**C2 calcium-dependent domain containing 2 (C2cd2), Rattus norvegicus [Q6P691]**

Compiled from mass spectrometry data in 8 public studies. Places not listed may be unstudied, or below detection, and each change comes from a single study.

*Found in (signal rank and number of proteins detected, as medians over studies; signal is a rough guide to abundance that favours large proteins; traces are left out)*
- blood | #500 of 1400 (1 study)
- liver | #2400 of 4100 (1 study)
- bone marrow mesenchymal stromal cells | #3200 of 7300 (1 study)
- glomerulus | #3300 of 6200 (1 study)
- cardiomyocytes | #3400 of 5500 (1 study)
- heart | #4000 of 6700 (1 study)

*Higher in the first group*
- 3 days of differentiation vs undifferentiated myoblasts — membrane-enriched fraction of rat L6 myoblast cell line differentiated into myotubes — 1.4-fold (n=3)
- 7-day myotubes vs undifferentiated myoblasts — membrane-enriched fraction of rat L6 myoblast cell line differentiated into myotubes — 1.4-fold (n=3)

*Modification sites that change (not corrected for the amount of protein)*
- S430 phosphorylation (Q6P691): DNP vs untreated — differentiated rat L6 myotubes — 2.4-fold lower (n=4)
- S430 phosphorylation (Q6P691): aripiprazole vs untreated — differentiated rat L6 myotubes — 2-fold lower (n=4)